== ZMO0963 (Transcriptional regulator, TetR family) in Zymomonas mobilis ==

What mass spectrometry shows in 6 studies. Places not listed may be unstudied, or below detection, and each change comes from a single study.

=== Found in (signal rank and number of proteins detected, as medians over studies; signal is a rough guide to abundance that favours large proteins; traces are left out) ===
- cultured cells: #840 of 1500 (6 studies, 720 to 950)

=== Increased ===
- 25% hydrolysate vs minimal medium — Zymomonas mobilis ZM4 cultures grown anaerobically — 1.6x (n=3)
- 50% hydrolysate vs minimal medium — Zymomonas mobilis ZM4 cultures grown anaerobically — 2x (n=3)
- 100% hydrolysate vs minimal medium — Zymomonas mobilis ZM4 cultures grown anaerobically — 2.3x (n=3)

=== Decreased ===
- cellobiose-adapted growth vs glucose growth — cell pellets of Zymomonas mobilis ZM4 expressing Caulobacter crescentus glycosyl hydrolase GH3 — 2.2x (n=3)
- sucrose-adapted growth vs glucose growth — cell pellets of Zymomonas mobilis ZM4 expressing Caulobacter crescentus glycosyl hydrolase GH3 — 1.7x (n=3)
- minimal vs rich medium, anaerobic, stationary phase — Zymomonas mobilis ZM4 cells grown in minimal medium with glucose vs Zymomonas mobilis ZM4 cells grown in rich medium with glucose — 1.6x (n=3)